# PA0787 (ATPase AAA-type core domain-containing protein), Pseudomonas aeruginosa [Q9I5F1]

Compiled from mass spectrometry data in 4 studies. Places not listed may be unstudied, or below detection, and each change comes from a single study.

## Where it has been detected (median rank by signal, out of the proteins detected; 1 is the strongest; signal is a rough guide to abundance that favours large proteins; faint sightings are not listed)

* cultured cells (Pseudomonas aeruginosa with Pseudomonas phage WCHPA-P1) | #2100 of 3400 (1 study)
* cultured cells | #2400 of 4000 (2 studies, 2300 to 2500)

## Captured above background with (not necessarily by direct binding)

* heme probe IW02 vs DMSO, in probe-labelled, biotin-enriched proteins from Pseudomonas aeruginosa PAO1 cells: 2x (n=4)